# Plasma membrane-enriched proteome of human neuroblastoma xenograft model COG-N-452x grown in mice [1-249 of 3985]

Neuroblastoma tumors of the COG-N-452x xenograft model were grown in mice and homogenized. A plasma membrane fraction was then isolated by sucrose gradient ultracentrifugation. The study catalogued surface proteins of this pediatric sympathetic nervous system cancer to find targets for antibody-based therapies.

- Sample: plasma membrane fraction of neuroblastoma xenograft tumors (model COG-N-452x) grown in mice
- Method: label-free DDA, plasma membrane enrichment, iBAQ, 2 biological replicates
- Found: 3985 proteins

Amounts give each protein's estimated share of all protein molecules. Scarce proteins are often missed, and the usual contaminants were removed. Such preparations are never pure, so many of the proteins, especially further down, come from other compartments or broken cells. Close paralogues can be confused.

| Gene | Description | Share (ppm) |
| --- | --- | --- |
| PDIA6 | Protein disulfide-isomerase A6 | 44000 |
| ACTG1 | Actin, cytoplasmic 2 | 30000 |
| TUBA1B | Tubulin alpha-1B chain | 30000 |
| TUBB4B | Tubulin beta-4B chain | 16000 |
| CFL1 | Cofilin-1 | 13000 |
| H2AC20/H2AC18 | Histone H2A type 2-C | 11000 |
| H4C1 | Histone H4 | 9500 |
| GAP43 | Neuromodulin | 9200 |
| GNG2 | Guanine nucleotide-binding protein G(I)/G(S)/G(O) subunit gamma-2 | 9200 |
| GNG4 | Guanine nucleotide-binding protein G(I)/G(S)/G(O) subunit gamma-4 | 8800 |
| PDIA3 | Protein disulfide-isomerase A3 | 8300 |
| GAPDH | Glyceraldehyde-3-phosphate dehydrogenase | 8300 |
| H3C15 | Histone H3.2 | 8000 |
| CD81 | CD81 antigen | 7900 |
| PPIA | Peptidyl-prolyl cis-trans isomerase A | 7900 |
| HSPA5 | Endoplasmic reticulum chaperone BiP | 7800 |
| GNB1 | Guanine nucleotide-binding protein G(I)/G(S)/G(T) subunit beta-1 | 7700 |
| BASP1 | Brain acid soluble protein 1 | 7300 |
| EEF1A1/EEF1A1P5 | Elongation factor 1-alpha 1 | 7300 |
| CANX | Calnexin | 7200 |
| HSP90B1 | Endoplasmin | 7000 |
| YWHAZ | 14-3-3 protein zeta/delta | 6800 |
| PPIB | Peptidyl-prolyl cis-trans isomerase B | 6700 |
| CALM3/CALM2/CALM1 | Calmodulin-3 | 6500 |
| YWHAE | 14-3-3 protein epsilon | 6500 |
| PKM | Pyruvate kinase PKM | 6400 |
| HSP90AA1 | Heat shock protein HSP 90-alpha | 6300 |
| PTMA | Prothymosin alpha | 6100 |
| GNAO1 | Guanine nucleotide-binding protein G(o) subunit alpha | 5900 |
| YWHAQ | 14-3-3 protein theta | 5800 |
| H3C1/H3-4/H3-5 | Histone H3.1 | 5700 |
| NCAM1 | Neural cell adhesion molecule 1 | 5400 |
| GNB2 | Guanine nucleotide-binding protein G(I)/G(S)/G(T) subunit beta-2 | 5100 |
| ATP1A3 | Sodium/potassium-transporting ATPase subunit alpha-3 | 4600 |
| TUBB | Tubulin beta chain | 4500 |
| RPLP2 | Large ribosomal subunit protein P2 | 4400 |
| HSPA8 | Heat shock cognate 71 kDa protein | 4300 |
| GNAI3 | Guanine nucleotide-binding protein G(i) subunit alpha-3 | 4100 |
| RCN2 | Reticulocalbin-2 | 4000 |
| TUBB2B | Tubulin beta-2B chain | 4000 |
| RPN2 | Dolichyl-diphosphooligosaccharide--protein glycosyltransferase subunit 2 | 3900 |
| THY1 | Thy-1 membrane glycoprotein | 3800 |
| NME1 | Nucleoside diphosphate kinase A | 3800 |
| RAB7A | Ras-related protein Rab-7a | 3600 |
| ATP1A1 | Sodium/potassium-transporting ATPase subunit alpha-1 | 3400 |
| UCHL1 | Ubiquitin carboxyl-terminal hydrolase isozyme L1 | 3400 |
| PRAF2 | PRA1 family protein 2 | 3300 |
| BSG | Basigin | 3300 |
| ENO1 | Alpha-enolase | 3300 |
| PRDX2 | Peroxiredoxin-2 | 3200 |
| YWHAG | 14-3-3 protein gamma | 3200 |
| LDHA | L-lactate dehydrogenase A chain | 3200 |
| GFRA2 | GDNF family receptor alpha-2 | 3100 |
| LRRC59 | Leucine-rich repeat-containing protein 59 | 3000 |
| FIS1 | Mitochondrial fission 1 protein | 3000 |
| RPN1 | Dolichyl-diphosphooligosaccharide--protein glycosyltransferase subunit 1 | 3000 |
| P4HB | Protein disulfide-isomerase | 2900 |
| CALR | Calreticulin | 2900 |
| CD9 | CD9 antigen | 2800 |
| ARHGDIA | Rho GDP-dissociation inhibitor 1 | 2800 |
| YWHAB | 14-3-3 protein beta/alpha | 2800 |
| RAB14 | Ras-related protein Rab-14 | 2700 |
| CKB | Creatine kinase B-type | 2700 |
| LDHB | L-lactate dehydrogenase B chain | 2700 |
| SET | Protein SET | 2700 |
| GSTP1 | Glutathione S-transferase P | 2700 |
| VDAC1 | Non-selective voltage-gated ion channel VDAC1 | 2600 |
| RPLP1 | Large ribosomal subunit protein P1 | 2600 |
| DPYSL2 | Dihydropyrimidinase-related protein 2 | 2500 |
| RPS27A | Ubiquitin-ribosomal protein eS31 fusion protein | 2500 |
| HSP90AB1 | Heat shock protein HSP 90-beta | 2400 |
| FLOT1 | Flotillin-1 | 2400 |
| FLOT2 | Flotillin-2 | 2400 |
| ALDOA | Fructose-bisphosphate aldolase A | 2400 |
| ARL6IP1 | ADP-ribosylation factor-like protein 6-interacting protein 1 | 2200 |
| GANAB | Neutral alpha-glucosidase AB | 2200 |
| HYOU1 | Hypoxia up-regulated protein 1 | 2200 |
| NPM1 | Nucleophosmin | 2200 |
| TXN | Thioredoxin | 2100 |
| CYB5R3 | NADH-cytochrome b5 reductase 3 | 2100 |
| ATP5F1B | ATP synthase F(1) complex subunit beta, mitochondrial | 2100 |
| ACTC1 | Actin, alpha cardiac muscle 1 | 2100 |
| HRAS | GTPase HRas | 2100 |
| CNTN1 | Contactin-1 | 2100 |
| H2BC21/H2BC3/H2BC17/… | Histone H2B type 2-E | 2100 |
| TUBB8 | Tubulin beta-8 chain | 2000 |
| PHB1 | Prohibitin 1 | 2000 |
| SCAMP1 | Secretory carrier-associated membrane protein 1 | 2000 |
| GNAI2 | Guanine nucleotide-binding protein G(i) subunit alpha-2 | 2000 |
| NME2 | Nucleoside diphosphate kinase B | 2000 |
| RAB2A | Ras-related protein Rab-2A | 2000 |
| RHOA | Transforming protein RhoA | 1900 |
| PEBP1 | Phosphatidylethanolamine-binding protein 1 | 1900 |
| ATP2A2 | Sarcoplasmic/endoplasmic reticulum calcium ATPase 2 | 1900 |
| TMED10 | Transmembrane emp24 domain-containing protein 10 | 1900 |
| H1-2 | Histone H1.2 | 1900 |
| RPL12 | Large ribosomal subunit protein uL11 | 1900 |
| SOD1 | Superoxide dismutase [Cu-Zn] | 1900 |
| LAMTOR5 | Ragulator complex protein LAMTOR5 | 1900 |
| MARCKS | Myristoylated alanine-rich C-kinase substrate | 1800 |
| GNG10 | Guanine nucleotide-binding protein G(I)/G(S)/G(O) subunit gamma-10 | 1800 |
| PRKCSH | Glucosidase 2 subunit beta | 1800 |
| FAF2 | FAS-associated factor 2 | 1800 |
| SNAP25 | Synaptosomal-associated protein 25 | 1800 |
| RAB1A | Ras-related protein Rab-1A | 1700 |
| SLC16A1 | Monocarboxylate transporter 1 | 1700 |
| CALU | Calumenin | 1700 |
| RAB5C | Ras-related protein Rab-5C | 1700 |
| ARL8B | ADP-ribosylation factor-like protein 8B | 1700 |
| DDOST | Dolichyl-diphosphooligosaccharide--protein glycosyltransferase 48 kDa subunit | 1600 |
| TM9SF2 | Transmembrane 9 superfamily member 2 | 1600 |
| HINT1 | Adenosine 5'-monophosphoramidase HINT1 | 1600 |
| ARF4 | ADP-ribosylation factor 4 | 1600 |
| ATP1B3 | Sodium/potassium-transporting ATPase subunit beta-3 | 1600 |
| GNB4 | Guanine nucleotide-binding protein subunit beta-4 | 1600 |
| CHGA | Chromogranin-A | 1500 |
| RPLP0/RPLP0P6 | Large ribosomal subunit protein uL10 | 1500 |
| CTNNA1 | Catenin alpha-1 | 1500 |
| MAOA | Amine oxidase [flavin-containing] A | 1500 |
| DAD1 | Dolichyl-diphosphooligosaccharide--protein glycosyltransferase subunit DAD1 | 1500 |
| FXYD6 | FXYD domain-containing ion transport regulator 6 | 1500 |
| H2AZ2/H2AZ1 | Histone H2A.V | 1500 |
| LAMTOR1 | Ragulator complex protein LAMTOR1 | 1500 |
| LGALS1 | Galectin-1 | 1500 |
| CYB5B | Cytochrome b5 type B | 1500 |
| HSD17B12 | Very-long-chain 3-oxoacyl-CoA reductase | 1500 |
| ANP32A | Acidic leucine-rich nuclear phosphoprotein 32 family member A | 1500 |
| UQCRH | Cytochrome b-c1 complex subunit 6, mitochondrial | 1500 |
| DNAJC5 | DnaJ homolog subfamily C member 5 | 1400 |
| HSPD1 | 60 kDa heat shock protein, mitochondrial | 1400 |
| ANXA2 | Annexin A2 | 1400 |
| RPS7 | Small ribosomal subunit protein eS7 | 1400 |
| COX7A2 | Cytochrome c oxidase subunit 7A2, mitochondrial | 1400 |
| TOMM22 | Mitochondrial import receptor subunit TOM22 homolog | 1400 |
| STXBP1 | Syntaxin-binding protein 1 | 1400 |
| SCARB2 | Lysosome membrane protein 2 | 1400 |
| GNAQ | Guanine nucleotide-binding protein G(q) subunit alpha | 1300 |
| VAMP3 | Vesicle-associated membrane protein 3 | 1300 |
| CDC42 | Cell division control protein 42 homolog | 1300 |
| RAB11B | Ras-related protein Rab-11B | 1300 |
| TMED2 | Transmembrane emp24 domain-containing protein 2 | 1300 |
| PDIA4 | Protein disulfide-isomerase A4 | 1300 |
| CTNNB1 | Catenin beta-1 | 1300 |
| TMED9 | Transmembrane emp24 domain-containing protein 9 | 1300 |
| RAN | GTP-binding nuclear protein Ran | 1300 |
| MARCKSL1 | MARCKS-related protein | 1300 |
| SCAMP3 | Secretory carrier-associated membrane protein 3 | 1300 |
| PTRH2 | Peptidyl-tRNA hydrolase 2, mitochondrial | 1300 |
| PFN1 | Profilin-1 | 1300 |
| CKAP4 | Cytoskeleton-associated protein 4 | 1300 |
| CDH2 | Cadherin-2 | 1300 |
| SLC3A2 | Amino acid transporter heavy chain SLC3A2 | 1300 |
| VCP | Transitional endoplasmic reticulum ATPase | 1200 |
| HPCAL1 | Hippocalcin-like protein 1 | 1200 |
| CACNA2D1 | Voltage-dependent calcium channel subunit alpha-2/delta-1 | 1200 |
| SURF4 | Surfeit locus protein 4 | 1200 |
| TUBB3 | Tubulin beta-3 chain | 1200 |
| CISD2 | CDGSH iron-sulfur domain-containing protein 2 | 1200 |
| APMAP | Adipocyte plasma membrane-associated protein | 1200 |
| PGRMC2 | Membrane-associated progesterone receptor component 2 | 1200 |
| SRP14 | Signal recognition particle 14 kDa protein | 1200 |
| NEGR1 | Neuronal growth regulator 1 | 1200 |
| GNA13 | Guanine nucleotide-binding protein subunit alpha-13 | 1200 |
| SUMO2/SUMO4 | Small ubiquitin-related modifier 2 | 1200 |
| EEF2 | Elongation factor 2 | 1100 |
| NAPA | Alpha-soluble NSF attachment protein | 1100 |
| PGK1 | Phosphoglycerate kinase 1 | 1100 |
| ATP6V0D1 | V-type proton ATPase subunit d 1 | 1100 |
| CLTC | Clathrin heavy chain 1 | 1100 |
| HNRNPK | Heterogeneous nuclear ribonucleoprotein K | 1100 |
| ATP5F1A | ATP synthase F(1) complex subunit alpha, mitochondrial | 1100 |
| SSR4 | Translocon-associated protein subunit delta | 1100 |
| CRMP1 | Dihydropyrimidinase-related protein 1 | 1100 |
| RANBP1 | Ran-specific GTPase-activating protein | 1100 |
| CNTFR | Ciliary neurotrophic factor receptor subunit alpha | 1100 |
| ST13/ST13P5/ST13P4 | Hsc70-interacting protein | 1100 |
| CD200 | OX-2 membrane glycoprotein | 1100 |
| ATP1B1 | Sodium/potassium-transporting ATPase subunit beta-1 | 1100 |
| FSCN1 | Fascin | 1100 |
| UBE2L3/UBE2L5 | Ubiquitin-conjugating enzyme E2 L3 | 1000 |
| UQCRC2 | Cytochrome b-c1 complex subunit 2, mitochondrial | 1000 |
| PAFAH1B2 | Platelet-activating factor acetylhydrolase IB subunit alpha2 | 1000 |
| GNA11 | Guanine nucleotide-binding protein subunit alpha-11 | 1000 |
| CD47 | Leukocyte surface antigen CD47 | 1000 |
| PHB2 | Prohibitin-2 | 1000 |
| EEF1A2 | Elongation factor 1-alpha 2 | 1000 |
| RPL18 | Large ribosomal subunit protein eL18 | 1000 |
| PAICS | Bifunctional phosphoribosylaminoimidazole carboxylase/phosphoribosylaminoimidazole succinocarboxamide synthetase | 990 |
| CD59 | CD59 glycoprotein | 990 |
| VAPB | Vesicle-associated membrane protein-associated protein B/C | 980 |
| STX1A | Syntaxin-1A | 970 |
| COMT | Catechol O-methyltransferase | 960 |
| MANF | Mesencephalic astrocyte-derived neurotrophic factor | 960 |
| PRDX1 | Peroxiredoxin-1 | 960 |
| RFTN1 | Raftlin | 960 |
| RAB35 | Ras-related protein Rab-35 | 960 |
| GNG3 | Guanine nucleotide-binding protein G(I)/G(S)/G(O) subunit gamma-3 | 950 |
| ATP2B1 | Plasma membrane calcium-transporting ATPase 1 | 940 |
| DBH | Dopamine beta-hydroxylase | 940 |
| HACD3 | Very-long-chain (3R)-3-hydroxyacyl-CoA dehydratase 3 | 940 |
| EEF1B2 | Elongation factor 1-beta | 930 |
| TFRC | Transferrin receptor protein 1 | 930 |
| RPL30 | Large ribosomal subunit protein eL30 | 900 |
| TMEM43 | Transmembrane protein 43 | 900 |
| STMN1 | Stathmin | 890 |
| CTNND1 | Catenin delta-1 | 880 |
| RAP1B/RAP1BL | Ras-related protein Rap-1b | 880 |
| FABP5 | Fatty acid-binding protein 5 | 880 |
| SEC22B | Vesicle-trafficking protein SEC22b | 870 |
| PTMS | Parathymosin | 870 |
| PRDX6 | Peroxiredoxin-6 | 870 |
| EIF5A/EIF5AL1 | Eukaryotic translation initiation factor 5A-1 | 870 |
| SKP1 | S-phase kinase-associated protein 1 | 850 |
| CCT2 | T-complex protein 1 subunit beta | 840 |
| NDUFA5 | NADH dehydrogenase [ubiquinone] 1 alpha subcomplex subunit 5 | 840 |
| ARVCF | Splicing regulator ARVCF | 830 |
| RPS5 | Small ribosomal subunit protein uS7 | 820 |
| RPS28 | Small ribosomal subunit protein eS28 | 820 |
| ARF1 | ADP-ribosylation factor 1 | 820 |
| PPP2R1A | Serine/threonine-protein phosphatase 2A 65 kDa regulatory subunit A alpha isoform | 820 |
| LAMTOR4 | Ragulator complex protein LAMTOR4 | 810 |
| RHOB | Rho-related GTP-binding protein RhoB | 800 |
| TMED7 | Transmembrane emp24 domain-containing protein 7 | 800 |
| TUBA1C | Tubulin alpha-1C chain | 800 |
| STOML2 | Stomatin-like protein 2, mitochondrial | 790 |
| TKT | Transketolase | 790 |
| UQCRC1 | Cytochrome b-c1 complex subunit 1, mitochondrial | 790 |
| RPL10 | Large ribosomal subunit protein uL16 | 780 |
| MAP1B | Microtubule-associated protein 1B | 780 |
| XRCC5 | X-ray repair cross-complementing protein 5 | 780 |
| DBN1 | Drebrin | 780 |
| RALA | Ras-related protein Ral-A | 780 |
| CYCS | Cytochrome c | 780 |
| AHCY | Adenosylhomocysteinase | 770 |
| RRM2 | Ribonucleoside-diphosphate reductase subunit M2 | 770 |
| FKBP2 | Peptidyl-prolyl cis-trans isomerase FKBP2 | 770 |
| UBE2N/UBE2NL | Ubiquitin-conjugating enzyme E2 N | 770 |
| L1CAM | Neural cell adhesion molecule L1 | 770 |
| UQCR10 | Cytochrome b-c1 complex subunit 9 | 770 |
| ATP6V0A1 | V-type proton ATPase 116 kDa subunit a 1 | 770 |
| XRCC6 | X-ray repair cross-complementing protein 6 | 760 |
| LAMTOR2 | Ragulator complex protein LAMTOR2 | 760 |
| LAMTOR3 | Ragulator complex protein LAMTOR3 | 760 |
| RAP1A | Ras-related protein Rap-1A | 760 |
| NUCB1 | Nucleobindin-1 | 760 |
| YWHAH | 14-3-3 protein eta | 750 |
| SRP9 | Signal recognition particle 9 kDa protein | 750 |
| TPI1 | Triosephosphate isomerase | 750 |
| RAC1 | Ras-related C3 botulinum toxin substrate 1 | 740 |

Besides cytoskeletal and ER proteins, the top ranks include the surface proteins CD81, THY1, NCAM1 and basigin, and the neuronal proteins GAP43 and ATP1A3. Tyrosine hydroxylase, the first enzyme of catecholamine synthesis, is also detected. The high rank of ER-resident PDIA6, calnexin and BiP shows substantial carry-over of endoplasmic reticulum membranes. Host mouse proteins with shared peptides can be reported as their human counterparts.